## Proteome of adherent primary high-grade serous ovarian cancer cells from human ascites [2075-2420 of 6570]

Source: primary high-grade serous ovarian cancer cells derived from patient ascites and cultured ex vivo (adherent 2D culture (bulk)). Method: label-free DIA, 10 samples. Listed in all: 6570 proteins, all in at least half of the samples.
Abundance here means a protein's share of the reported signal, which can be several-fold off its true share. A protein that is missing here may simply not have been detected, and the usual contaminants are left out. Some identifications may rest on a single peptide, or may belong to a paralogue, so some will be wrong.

Rank,Symbol,Protein id,Description,Amount (ppm),Seen in
2075,RHOT2,Q8IXI1,Mitochondrial Rho GTPase 2,58,10/10
2076,RAB43,Q86YS6,Ras-related protein Rab-43,58,10/10
2077,WDR18,Q9BV38,WD repeat-containing protein 18,58,10/10
2078,DDX27,Q96GQ7,Probable ATP-dependent RNA helicase DDX27,58,10/10
2079,STX8,Q9UNK0,Syntaxin-8,58,10/10
2080,NECAP2,Q9NVZ3,Adaptin ear-binding coat-associated protein 2,58,10/10
2081,COPS6,Q7L5N1,COP9 signalosome complex subunit 6,58,10/10
2082,NFU1,Q9UMS0,"NFU1 iron-sulfur cluster scaffold homolog, mitochondrial",58,10/10
2083,ATP6V1D,Q9Y5K8,V-type proton ATPase subunit D,58,10/10
2084,DIAPH1,O60610,Protein diaphanous homolog 1,58,10/10
2085,ARSB,P15848,Arylsulfatase B,58,10/10
2086,IGBP1,P78318,Immunoglobulin-binding protein 1,58,10/10
2087,UQCRH,P07919,"Cytochrome b-c1 complex subunit 6, mitochondrial",58,10/10
2088,UTP14A,Q9BVJ6,U3 small nucleolar RNA-associated protein 14 homolog A,58,10/10
2089,PXDN,Q92626,Peroxidasin homolog,58,10/10
2090,LANCL1,O43813,Glutathione S-transferase LANCL1,57,10/10
2091,LSM1,O15116,U6 snRNA-associated Sm-like protein LSm1,57,10/10
2092,SLC16A3,O15427,Monocarboxylate transporter 4,57,10/10
2093,SDF2,Q99470,Stromal cell-derived factor 2,57,10/10
2094,MPRIP,Q6WCQ1,Myosin phosphatase Rho-interacting protein,57,10/10
2095,DHRS2,Q13268,"Dehydrogenase/reductase SDR family member 2, mitochondrial",57,10/10
2096,PPP1R8,Q12972,Nuclear inhibitor of protein phosphatase 1,57,10/10
2097,TMED2,Q15363,Transmembrane emp24 domain-containing protein 2,57,10/10
2098,STXBP2,Q15833,Syntaxin-binding protein 2,57,10/10
2099,GCA,P28676,Grancalcin,57,10/10
2100,HEG1,Q9ULI3,Protein HEG homolog 1,57,10/10
2101,FXR1,P51114,RNA-binding protein FXR1,57,10/10
2102,EDC4,Q6P2E9,Enhancer of mRNA-decapping protein 4,57,10/10
2103,SCYL1,Q96KG9,N-terminal kinase-like protein,57,10/10
2104,DRG2,P55039,Developmentally-regulated GTP-binding protein 2,57,10/10
2105,CSNK1A1,P48729,Casein kinase I isoform alpha,57,10/10
2106,ATP2C1,P98194,Calcium-transporting ATPase type 2C member 1,57,10/10
2107,NOC2L,Q9Y3T9,Nucleolar complex protein 2 homolog,57,10/10
2108,SYPL1,Q16563,Synaptophysin-like protein 1,57,10/10
2109,GOLGB1,Q14789,Golgin subfamily B member 1,57,10/10
2110,CCAR1,Q8IX12,Cell division cycle and apoptosis regulator protein 1,57,10/10
2111,AKT1S1,Q96B36,Proline-rich AKT1 substrate 1,57,10/10
2112,ABHD12,Q8N2K0,Lysophosphatidylserine lipase ABHD12,57,10/10
2113,SNRPC,P09234,U1 small nuclear ribonucleoprotein C,57,10/10
2114,LDLR,P01130,Low-density lipoprotein receptor,57,10/10
2115,LACTB,P83111,"Serine beta-lactamase-like protein LACTB, mitochondrial",57,10/10
2116,HMGN1,P05114,Non-histone chromosomal protein HMG-14,57,10/10
2117,ADI1,Q9BV57,Acireductone dioxygenase,57,10/10
2118,GPAM,Q9HCL2,"Glycerol-3-phosphate acyltransferase 1, mitochondrial",57,10/10
2119,UBE2H,P62256,Ubiquitin-conjugating enzyme E2 H,57,10/10
2120,STYX,Q8WUJ0,Serine/threonine/tyrosine-interacting protein,57,10/10
2121,NQO2,P16083,Ribosyldihydronicotinamide dehydrogenase [quinone],56,10/10
2122,STUB1,Q9UNE7,E3 ubiquitin-protein ligase CHIP,56,10/10
2123,NCKAP1,Q9Y2A7,Nck-associated protein 1,56,10/10
2124,EPN1,Q9Y6I3,Epsin-1,56,10/10
2125,TMCO1,Q9UM00,Calcium load-activated calcium channel,56,10/10
2126,PES1,O00541,Pescadillo homolog,56,10/10
2127,PMM2,O15305,Phosphomannomutase 2,56,10/10
2128,ANKFY1,Q9P2R3,Rabankyrin-5,56,10/10
2129,NDRG3,Q9UGV2,Protein NDRG3,56,10/10
2130,PACS1,Q6VY07,Phosphofurin acidic cluster sorting protein 1,56,10/10
2131,MPDU1,O75352,Mannose-P-dolichol utilization defect 1 protein,56,10/10
2132,ABI1,Q8IZP0,Abl interactor 1,56,10/10
2133,MTERF3,Q96E29,"Transcription termination factor 3, mitochondrial",56,10/10
2134,PSPC1,Q8WXF1,Paraspeckle component 1,56,10/10
2135,DLG1,Q12959,Disks large homolog 1,56,10/10
2136,NDUFA7,O95182,NADH dehydrogenase [ubiquinone] 1 alpha subcomplex subunit 7,56,10/10
2137,PREB,Q9HCU5,Guanine nucleotide-exchange factor SEC12,56,10/10
2138,MRPS21,P82921,Small ribosomal subunit protein bS21m,56,10/10
2139,ZW10,O43264,Centromere/kinetochore protein zw10 homolog,56,10/10
2140,APP,P05067,Amyloid-beta precursor protein,56,10/10
2141,NHLRC2,Q8NBF2,NHL repeat-containing protein 2,55,10/10
2142,NUP214,P35658,Nuclear pore complex protein Nup214,55,10/10
2143,IFI35,P80217,Interferon-induced 35 kDa protein,55,10/10
2144,CUL1,Q13616,Cullin-1,55,10/10
2145,HMGB2,P26583,High mobility group protein B2,55,10/10
2146,CLN5,O75503,Bis(monoacylglycero)phosphate synthase CLN5,55,10/10
2147,CDC34,P49427,Ubiquitin-conjugating enzyme E2 R1,55,10/10
2148,DDX54,Q8TDD1,ATP-dependent RNA helicase DDX54,55,10/10
2149,NUP98,P52948,Nuclear pore complex protein Nup98-Nup96,55,10/10
2150,MRPL28,Q13084,Large ribosomal subunit protein bL28m,55,10/10
2151,RCN3,Q96D15,Reticulocalbin-3,55,10/10
2152,TMEM87A,Q8NBN3,Transmembrane protein 87A,55,10/10
2153,AFAP1,Q8N556,Actin filament-associated protein 1,55,10/10
2154,BUD31,P41223,Protein BUD31 homolog,55,10/10
2155,HRAS,P01112,GTPase HRas,55,10/10
2156,TM9SF4,Q92544,Transmembrane 9 superfamily member 4,55,10/10
2157,TRAPPC3,O43617,Trafficking protein particle complex subunit 3,55,10/10
2158,RNF126,Q9BV68,E3 ubiquitin-protein ligase RNF126,55,10/10
2159,SLC38A2,Q96QD8,Sodium-coupled neutral amino acid symporter 2,55,10/10
2160,MYCBP,Q99417,c-Myc-binding protein,55,10/10
2161,OSBPL8,Q9BZF1,Oxysterol-binding protein-related protein 8,55,10/10
2162,DNAJC13,O75165,DnaJ homolog subfamily C member 13,55,10/10
2163,MBOAT7,Q96N66,Membrane-bound acylglycerophosphatidylinositol O-acyltransferase MBOAT7,55,10/10
2164,CYB5R2,Q6BCY4,NADH-cytochrome b5 reductase 2,55,10/10
2165,GPX4,P36969,Phospholipid hydroperoxide glutathione peroxidase GPX4,55,10/10
2166,GNG10,P50151,Guanine nucleotide-binding protein G(I)/G(S)/G(O) subunit gamma-10,55,9/10
2167,SF3B5,Q9BWJ5,Splicing factor 3B subunit 5,55,10/10
2168,CHMP5,Q9NZZ3,Charged multivesicular body protein 5,55,10/10
2169,SLK,Q9H2G2,STE20-like serine/threonine-protein kinase,55,10/10
2170,RER1,O15258,Protein RER1,55,10/10
2171,SON,P18583,Protein SON,55,10/10
2172,STX18,Q9P2W9,Syntaxin-18,54,10/10
2173,NOP16,Q9Y3C1,Nucleolar protein 16,54,10/10
2174,PFDN4,Q9NQP4,Prefoldin subunit 4,54,10/10
2175,ISOC1,Q96CN7,Isochorismatase domain-containing protein 1,54,10/10
2176,LAMTOR4,Q0VGL1,Ragulator complex protein LAMTOR4,54,10/10
2177,POFUT2,Q9Y2G5,GDP-fucose protein O-fucosyltransferase 2,54,10/10
2178,GK,P32189,Glycerol kinase,54,10/10
2179,MAVS,Q7Z434,Mitochondrial antiviral-signaling protein,54,10/10
2180,TRIP4,Q15650,Activating signal cointegrator 1,54,10/10
2181,PRR9,Q5T870,Proline-rich protein 9,54,8/10
2182,RANBP6,O60518,Ran-binding protein 6,54,10/10
2183,HCFC1,P51610,Host cell factor 1,54,10/10
2184,KIF2A,O00139,Kinesin-like protein KIF2A,54,10/10
2185,TMEM109,Q9BVC6,Voltage-gated monoatomic cation channel TMEM109,54,10/10
2186,PALS2,Q9NZW5,Protein PALS2,54,10/10
2187,NPTN,Q9Y639,Neuroplastin,54,10/10
2188,FBLIM1,Q8WUP2,Filamin-binding LIM protein 1,54,10/10
2189,CIAO1,O76071,Probable cytosolic iron-sulfur protein assembly protein CIAO1,54,10/10
2190,PLAAT2,Q9NWW9,Phospholipase A and acyltransferase 2,54,10/10
2191,KLC1,Q07866,Kinesin light chain 1,54,10/10
2192,LRRC1,Q9BTT6,Leucine-rich repeat-containing protein 1,54,10/10
2193,LSM8,O95777,U6 snRNA-associated Sm-like protein LSm8,54,10/10
2194,DOCK7,Q96N67,Dedicator of cytokinesis protein 7,54,10/10
2195,SCFD2,Q8WU76,Sec1 family domain-containing protein 2,54,10/10
2196,TOE1,Q96GM8,Target of EGR1 protein 1,54,9/10
2197,EXOC7,Q9UPT5,Exocyst complex component 7,53,10/10
2198,LARS2,Q15031,"Leucine--tRNA ligase, mitochondrial",53,10/10
2199,ADGRD1,Q6QNK2,Adhesion G-protein coupled receptor D1,53,10/10
2200,ACTL6A,O96019,Actin-like protein 6A,53,10/10
2201,POLR2B,P30876,DNA-directed RNA polymerase II subunit RPB2,53,10/10
2202,MSRB2,Q9Y3D2,"Methionine-R-sulfoxide reductase B2, mitochondrial",53,10/10
2203,MGAT2,Q10469,"Alpha-1,6-mannosyl-glycoprotein 2-beta-N-acetylglucosaminyltransferase",53,10/10
2204,RPL37A,P61513,Large ribosomal subunit protein eL43,53,10/10
2205,NT5C,Q8TCD5,"5'(3')-deoxyribonucleotidase, cytosolic type",53,10/10
2206,NASP,P49321,Nuclear autoantigenic sperm protein,53,10/10
2207,YIPF3,Q9GZM5,Protein YIPF3,53,10/10
2208,MAIP1,Q8WWC4,"m-AAA protease-interacting protein 1, mitochondrial",53,10/10
2209,MRPS16,Q9Y3D3,Small ribosomal subunit protein bS16m,53,10/10
2210,CUX1,Q13948,Protein CASP,53,10/10
2211,CTIF,O43310,CBP80/20-dependent translation initiation factor,53,10/10
2212,COX19,Q49B96,Cytochrome c oxidase assembly protein COX19,53,10/10
2213,SSH3,Q8TE77,Protein phosphatase Slingshot homolog 3,53,10/10
2214,GPRC5A,Q8NFJ5,Retinoic acid-induced protein 3,53,10/10
2215,MRPS26,Q9BYN8,Small ribosomal subunit protein mS26,53,10/10
2216,RNMT,O43148,mRNA cap guanine-N(7) methyltransferase,53,10/10
2217,CLCC1,Q96S66,Chloride channel CLIC-like protein 1,53,10/10
2218,DLGAP4,Q9Y2H0,Disks large-associated protein 4,53,10/10
2219,PNPLA6,Q8IY17,Patatin-like phospholipase domain-containing protein 6,53,10/10
2220,MLLT11,Q13015,Protein AF1q,53,10/10
2221,IRGQ,Q8WZA9,Immunity-related GTPase family Q protein,53,10/10
2222,MRPL50,Q8N5N7,Large ribosomal subunit protein mL50,53,10/10
2223,POLR2E,P19388,"DNA-directed RNA polymerases I, II, and III subunit RPABC1",53,10/10
2224,GALNT1,Q10472,Polypeptide N-acetylgalactosaminyltransferase 1,53,10/10
2225,AAMDC,Q9H7C9,Mth938 domain-containing protein,53,10/10
2226,RRP12,Q5JTH9,RRP12-like protein,52,10/10
2227,FIP1L1,Q6UN15,Pre-mRNA 3'-end-processing factor FIP1,52,10/10
2228,NOC3L,Q8WTT2,Nucleolar complex protein 3 homolog,52,10/10
2229,PI4KA,P42356,Phosphatidylinositol 4-kinase alpha,52,10/10
2230,B4GALT1,P15291,"Beta-1,4-galactosyltransferase 1",52,10/10
2231,TES,Q9UGI8,Testin,52,10/10
2232,PRG4,Q92954,Proteoglycan 4,52,10/10
2233,CPSF4,O95639,Cleavage and polyadenylation specificity factor subunit 4,52,10/10
2234,EMC2,Q15006,ER membrane protein complex subunit 2,52,10/10
2235,SPG7,Q9UQ90,Mitochondrial inner membrane m-AAA protease component paraplegin,52,10/10
2236,NUP205,Q92621,Nuclear pore complex protein Nup205,52,10/10
2237,CDH13,P55290,Cadherin-13,52,10/10
2238,HERC4,Q5GLZ8,Probable E3 ubiquitin-protein ligase HERC4,52,10/10
2239,MMS19,Q96T76,MMS19 nucleotide excision repair protein homolog,52,10/10
2240,COMMD10,Q9Y6G5,COMM domain-containing protein 10,52,10/10
2241,ATP6AP1,Q15904,V-type proton ATPase subunit S1,52,10/10
2242,YIPF4,Q9BSR8,Protein YIPF4,52,10/10
2243,PSMG1,O95456,Proteasome assembly chaperone 1,52,10/10
2244,DUSP23,Q9BVJ7,Dual specificity protein phosphatase 23,52,10/10
2245,UBE2L6,O14933,Ubiquitin/ISG15-conjugating enzyme E2 L6,52,10/10
2246,SEH1L,Q96EE3,Nucleoporin SEH1,52,10/10
2247,HSPA13,P48723,Heat shock 70 kDa protein 13,52,10/10
2248,RPRD1A,Q96P16,Regulation of nuclear pre-mRNA domain-containing protein 1A,52,10/10
2249,DHX30,Q7L2E3,ATP-dependent RNA helicase DHX30,52,10/10
2250,GNAI3,P08754,Guanine nucleotide-binding protein G(i) subunit alpha-3,52,10/10
2251,SUPT16H,Q9Y5B9,FACT complex subunit SPT16,52,10/10
2252,LMAN2L,Q9H0V9,VIP36-like protein,52,10/10
2253,MAN2A1,Q16706,Alpha-mannosidase 2,52,10/10
2254,TK2,O00142,"Thymidine kinase 2, mitochondrial",52,10/10
2255,BCLAF1,Q9NYF8,Bcl-2-associated transcription factor 1,52,10/10
2256,CLPP,Q16740,"ATP-dependent Clp protease proteolytic subunit, mitochondrial",52,10/10
2257,ROCK1,Q13464,Rho-associated protein kinase 1,52,10/10
2258,ARMCX2,Q7L311,Armadillo repeat-containing X-linked protein 2,52,10/10
2259,AGPAT1,Q99943,1-acyl-sn-glycerol-3-phosphate acyltransferase alpha,52,10/10
2260,TECR,Q9NZ01,Very-long-chain enoyl-CoA reductase,52,10/10
2261,TRIM21,P19474,E3 ubiquitin-protein ligase TRIM21,52,10/10
2262,RBM4,Q9BWF3,RNA-binding protein 4,52,10/10
2263,RPP30,P78346,Ribonuclease P protein subunit p30,52,10/10
2264,TOP2A,P11388,DNA topoisomerase 2-alpha,52,10/10
2265,NUDT16L1,Q9BRJ7,Tudor-interacting repair regulator protein,52,8/10
2266,GGCT,O75223,Gamma-glutamylcyclotransferase,52,10/10
2267,RBM12,Q9NTZ6,RNA-binding protein 12,52,10/10
2268,CDK11B,P21127,Cyclin-dependent kinase 11B,52,10/10
2269,BAIAP2,Q9UQB8,BAR/IMD domain-containing adapter protein 2,51,10/10
2270,FN3K,Q9H479,Fructosamine-3-kinase,51,10/10
2271,CRIP1,P50238,Cysteine-rich protein 1,51,8/10
2272,MRPL39,Q9NYK5,Large ribosomal subunit protein mL39,51,10/10
2273,CISD1,Q9NZ45,CDGSH iron-sulfur domain-containing protein 1,51,10/10
2274,AUP1,Q9Y679,Lipid droplet-regulating VLDL assembly factor AUP1,51,10/10
2275,NOP58,Q9Y2X3,Nucleolar protein 58,51,10/10
2276,ZFPL1,O95159,Zinc finger protein-like 1,51,10/10
2277,GALK1,P51570,Galactokinase,51,10/10
2278,TP53I3,Q53FA7,Quinone oxidoreductase PIG3,51,10/10
2279,TBCE,Q15813,Tubulin-specific chaperone E,51,10/10
2280,CERS2,Q96G23,Ceramide synthase 2,51,10/10
2281,PPCS,Q9HAB8,Phosphopantothenate--cysteine ligase,51,10/10
2282,SUCLA2,Q9P2R7,"Succinate--CoA ligase [ADP-forming] subunit beta, mitochondrial",51,10/10
2283,DNAJC11,Q9NVH1,DnaJ homolog subfamily C member 11,51,10/10
2284,RETREG3,Q86VR2,Reticulophagy regulator 3,51,10/10
2285,PCYT1A,P49585,Choline-phosphate cytidylyltransferase A,51,10/10
2286,CUL3,Q13618,Cullin-3,51,10/10
2287,MFF,Q9GZY8,Mitochondrial fission factor,51,10/10
2288,CTBP1,Q13363,C-terminal-binding protein 1,51,10/10
2289,GADD45GIP1,Q8TAE8,Large ribosomal subunit protein mL64,51,10/10
2290,PAAF1,Q9BRP4,Proteasomal ATPase-associated factor 1,51,10/10
2291,F11R,Q9Y624,Junctional adhesion molecule A,51,10/10
2292,PUM3,Q15397,Pumilio homolog 3,51,10/10
2293,HDAC2,Q92769,Histone deacetylase 2,51,10/10
2294,MRPL37,Q9BZE1,Large ribosomal subunit protein mL37,51,10/10
2295,SNRNP40,Q96DI7,U5 small nuclear ribonucleoprotein 40 kDa protein,51,10/10
2296,RELCH,Q9P260,RAB11-binding protein RELCH,50,10/10
2297,YIPF5,Q969M3,Protein YIPF5,50,10/10
2298,PPP4R1,Q8TF05,Serine/threonine-protein phosphatase 4 regulatory subunit 1,50,10/10
2299,RAB3GAP1,Q15042,Rab3 GTPase-activating protein catalytic subunit,50,10/10
2300,NDUFS4,O43181,"NADH dehydrogenase [ubiquinone] iron-sulfur protein 4, mitochondrial",50,10/10
2301,FAF2,Q96CS3,FAS-associated factor 2,50,10/10
2302,RAB14,P61106,Ras-related protein Rab-14,50,10/10
2303,RPS6KA3,P51812,Ribosomal protein S6 kinase alpha-3,50,10/10
2304,APOOL,Q6UXV4,MICOS complex subunit MIC27,50,10/10
2305,OGA,O60502,Protein O-GlcNAcase,50,10/10
2306,SRRM1,Q8IYB3,Serine/arginine repetitive matrix protein 1,50,10/10
2307,MRPL11,Q9Y3B7,Large ribosomal subunit protein uL11m,50,10/10
2308,DUT,P33316,"Deoxyuridine 5'-triphosphate nucleotidohydrolase, mitochondrial",50,10/10
2309,UBE2R2,Q712K3,Ubiquitin-conjugating enzyme E2 R2,50,10/10
2310,PSMF1,Q92530,Proteasome inhibitor PI31 subunit,50,10/10
2311,FAM114A2,Q9NRY5,Protein FAM114A2,50,10/10
2312,IDH3B,O43837,"Isocitrate dehydrogenase [NAD] subunit beta, mitochondrial",50,10/10
2313,PKN1,Q16512,Serine/threonine-protein kinase N1,50,10/10
2314,WASHC3,Q9Y3C0,WASH complex subunit 3,50,10/10
2315,MRPL49,Q13405,Large ribosomal subunit protein mL49,50,10/10
2316,COL14A1,Q05707,Collagen alpha-1(XIV) chain,50,10/10
2317,RAB5IF,Q9BUV8,GEL complex subunit OPTI,50,10/10
2318,BCKDHA,P12694,"2-oxoisovalerate dehydrogenase subunit alpha, mitochondrial",50,10/10
2319,DHX29,Q7Z478,ATP-dependent RNA helicase DHX29,50,10/10
2320,CALCOCO2,Q13137,Calcium-binding and coiled-coil domain-containing protein 2,50,10/10
2321,MTX1,Q13505,Metaxin-1,50,10/10
2322,C15orf40,Q8WUR7,UPF0235 protein C15orf40,50,10/10
2323,OSBP2,Q969R2,Oxysterol-binding protein 2,50,10/10
2324,GCDH,Q92947,"Glutaryl-CoA dehydrogenase, mitochondrial",50,10/10
2325,ACOX1,Q15067,Peroxisomal acyl-coenzyme A oxidase 1,50,10/10
2326,HLA-A,P04439,"HLA class I histocompatibility antigen, A alpha chain",50,10/10
2327,UQCRQ,O14949,Cytochrome b-c1 complex subunit 8,50,10/10
2328,MRPS7,Q9Y2R9,Small ribosomal subunit protein uS7m,50,10/10
2329,BABAM1,Q9NWV8,BRISC and BRCA1-A complex member 1,50,10/10
2330,MICAL3,Q7RTP6,[F-actin]-monooxygenase MICAL3,50,10/10
2331,ACADSB,P45954,"Short/branched chain specific acyl-CoA dehydrogenase, mitochondrial",50,10/10
2332,ABCF2,Q9UG63,ATP-binding cassette sub-family F member 2,50,10/10
2333,APOO,Q9BUR5,MICOS complex subunit MIC26,50,10/10
2334,PDP1,Q9P0J1,"[Pyruvate dehydrogenase [acetyl-transferring]]-phosphatase 1, mitochondrial",50,10/10
2335,ARFGAP2,Q8N6H7,ADP-ribosylation factor GTPase-activating protein 2,50,10/10
2336,SCAMP2,O15127,Secretory carrier-associated membrane protein 2,50,10/10
2337,COL8A1,P27658,Collagen alpha-1(VIII) chain,50,10/10
2338,KPNA4,O00629,Importin subunit alpha-3,50,10/10
2339,TIMM8A,O60220,Mitochondrial import inner membrane translocase subunit Tim8 A,49,10/10
2340,ARL8B,Q9NVJ2,ADP-ribosylation factor-like protein 8B,49,10/10
2341,RRAGC,Q9HB90,Ras-related GTP-binding protein C,49,10/10
2342,CDH2,P19022,Cadherin-2,49,10/10
2343,MYL9,P24844,Myosin regulatory light polypeptide 9,49,10/10
2344,VAMP8,Q9BV40,Vesicle-associated membrane protein 8,49,10/10
2345,ACACA,Q13085,Acetyl-CoA carboxylase 1,49,10/10
2346,CLNS1A,P54105,Methylosome subunit pICln,49,10/10
2347,IK,Q13123,Protein Red,49,10/10
2348,PRPF4,O43172,U4/U6 small nuclear ribonucleoprotein Prp4,49,10/10
2349,RAB8A,P61006,Ras-related protein Rab-8A,49,10/10
2350,AIFM2,Q9BRQ8,Ferroptosis suppressor protein 1,49,10/10
2351,BCO2,Q9BYV7,"Carotenoid-cleaving dioxygenase, mitochondrial",49,10/10
2352,MTREX,P42285,Exosome RNA helicase MTR4,49,10/10
2353,CD200,P41217,OX-2 membrane glycoprotein,49,10/10
2354,FAM50B,Q9Y247,Protein FAM50B,49,10/10
2355,HSBP1,O75506,Heat shock factor-binding protein 1,49,10/10
2356,WDR13,Q9H1Z4,WD repeat-containing protein 13,49,10/10
2357,HAGH,Q16775,"Hydroxyacylglutathione hydrolase, mitochondrial",49,10/10
2358,STEAP3,Q658P3,Metalloreductase STEAP3,49,10/10
2359,NUP155,O75694,Nuclear pore complex protein Nup155,49,10/10
2360,TMEM70,Q9BUB7,"Transmembrane protein 70, mitochondrial",49,10/10
2361,HACL1,Q9UJ83,2-hydroxyacyl-CoA lyase 1,49,10/10
2362,EIF5A2,Q9GZV4,Eukaryotic translation initiation factor 5A-2,49,10/10
2363,ITGA2,P17301,Integrin alpha-2,49,10/10
2364,TKTL1,P51854,Transketolase-like protein 1,49,9/10
2365,FAM136A,Q96C01,Protein FAM136A,49,10/10
2366,HTRA2,O43464,"Serine protease HTRA2, mitochondrial",49,10/10
2367,SNRPB2,P08579,U2 small nuclear ribonucleoprotein B'',49,10/10
2368,PSMB4,P28070,Proteasome subunit beta type-4,49,10/10
2369,RALA,P11233,Ras-related protein Ral-A,49,10/10
2370,VPS39,Q96JC1,Vam6/Vps39-like protein,49,10/10
2371,ACADS,P16219,"Short-chain specific acyl-CoA dehydrogenase, mitochondrial",49,10/10
2372,SNX4,O95219,Sorting nexin-4,49,10/10
2373,RAB34,Q9BZG1,Ras-related protein Rab-34,49,10/10
2374,SEC11A,P67812,Signal peptidase complex catalytic subunit SEC11A,49,10/10
2375,FADS1,O60427,Acyl-CoA (8-3)-desaturase,49,10/10
2376,POLR2L,P62875,"DNA-directed RNA polymerases I, II, and III subunit RPABC5",49,10/10
2377,WBP2,Q969T9,WW domain-binding protein 2,49,10/10
2378,KATNAL1,Q9BW62,Katanin p60 ATPase-containing subunit A-like 1,49,10/10
2379,CSTF3,Q12996,Cleavage stimulation factor subunit 3,49,10/10
2380,CBX1,P83916,Chromobox protein homolog 1,49,10/10
2381,QSOX1,O00391,Sulfhydryl oxidase 1,49,10/10
2382,TOMM5,Q8N4H5,Mitochondrial import receptor subunit TOM5 homolog,48,10/10
2383,ERC1,Q8IUD2,ELKS/Rab6-interacting/CAST family member 1,48,10/10
2384,MEST,Q5EB52,Mesoderm-specific transcript homolog protein,48,10/10
2385,PLA2G15,Q8NCC3,Lysosomal phospholipase A and acyltransferase,48,10/10
2386,CPSF3,Q9UKF6,Cleavage and polyadenylation specificity factor subunit 3,48,10/10
2387,HEATR1,Q9H583,HEAT repeat-containing protein 1,48,10/10
2388,NIPSNAP2,O75323,Protein NipSnap homolog 2,48,10/10
2389,TMEM192,Q8IY95,Transmembrane protein 192,48,10/10
2390,PPID,Q08752,Peptidyl-prolyl cis-trans isomerase D,48,10/10
2391,THOP1,P52888,Thimet oligopeptidase,48,10/10
2392,GNPDA1,P46926,Glucosamine-6-phosphate deaminase 1,48,10/10
2393,VPS11,Q9H270,Vacuolar protein sorting-associated protein 11 homolog,48,10/10
2394,SNAPIN,O95295,SNARE-associated protein Snapin,48,10/10
2395,MRRF,Q96E11,"Ribosome-recycling factor, mitochondrial",48,10/10
2396,MYO1D,O94832,Unconventional myosin-Id,48,10/10
2397,BAG5,Q9UL15,BAG family molecular chaperone regulator 5,48,10/10
2398,PIK3C3,Q8NEB9,Phosphatidylinositol 3-kinase catalytic subunit type 3,48,10/10
2399,RP2,O75695,Protein XRP2,48,10/10
2400,MYO6,Q9UM54,Unconventional myosin-VI,48,10/10
2401,FBXL8,Q96CD0,F-box/LRR-repeat protein 8,48,10/10
2402,EHD4,Q9H223,EH domain-containing protein 4,48,10/10
2403,COA6,Q5JTJ3,Cytochrome c oxidase assembly factor 6 homolog,48,10/10
2404,SLC35B2,Q8TB61,Adenosine 3'-phospho 5'-phosphosulfate transporter 1,48,10/10
2405,ATP6V1F,Q16864,V-type proton ATPase subunit F,48,10/10
2406,FHIP2A,Q5W0V3,FHF complex subunit HOOK interacting protein 2A,48,10/10
2407,JMJD6,Q6NYC1,Bifunctional arginine demethylase and lysyl-hydroxylase JMJD6,48,10/10
2408,SPART,Q8N0X7,Spartin,48,10/10
2409,ZNF638,Q14966,Zinc finger protein 638,48,10/10
2410,KGD4,P82909,Alpha-ketoglutarate dehydrogenase component 4,48,10/10
2411,LGALS8,O00214,Galectin-8,48,10/10
2412,NUP62,P37198,Nuclear pore glycoprotein p62,48,10/10
2413,NDUFS2,O75306,"NADH dehydrogenase [ubiquinone] iron-sulfur protein 2, mitochondrial",48,10/10
2414,CHMP2B,Q9UQN3,Charged multivesicular body protein 2b,48,10/10
2415,RAE1,P78406,mRNA export factor RAE1,48,10/10
2416,RIPK1,Q13546,Receptor-interacting serine/threonine-protein kinase 1,48,10/10
2417,BCAT2,O15382,"Branched-chain-amino-acid aminotransferase, mitochondrial",48,10/10
2418,Q6ZSR9,Q6ZSR9,Uncharacterized protein FLJ45252,48,10/10
2419,FXR2,P51116,RNA-binding protein FXR2,48,10/10
2420,CIAO2B,Q9Y3D0,Cytosolic iron-sulfur assembly component 2B,48,10/10